Title: Elongation factor 1-beta (LDBPK_340870) in Leishmania donovani

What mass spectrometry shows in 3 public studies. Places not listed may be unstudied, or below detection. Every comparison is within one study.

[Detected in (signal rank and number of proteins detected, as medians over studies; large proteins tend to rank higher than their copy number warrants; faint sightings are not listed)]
• axenic amastigotes [rank 51 of 2500 (1 study)]
• cultured cells [rank 220 of 5600 (3 studies, 23 to 240)]

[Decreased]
• 48 h spermidine starvation vs spermidine-supplemented 0 h [Leishmania donovani spermidine synthase deletion (del-spdsyn) promastigotes]: 1.4-fold (n=3)